Phf21a (PHD finger protein 21A), Rattus norvegicus [A0A8I5ZL73]

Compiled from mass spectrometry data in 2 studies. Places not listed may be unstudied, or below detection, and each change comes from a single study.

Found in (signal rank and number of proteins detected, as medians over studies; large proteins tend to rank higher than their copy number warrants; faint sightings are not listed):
- INS-1E cells; no. 6200 of 10000 (1 study)

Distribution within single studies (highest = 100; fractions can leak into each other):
- fractions of INS-1E cells: nucleus 100, membranes 35, whole 21, cytoplasm 4

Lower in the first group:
- rat alveolar macrophage NR8383 cells; iE-DAP (24 h) vs untreated: 1.5× (n=4)

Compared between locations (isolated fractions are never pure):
- Rattus norvegicus INS-1E cells; nucleus vs total lysate: 4.6× higher (n=3)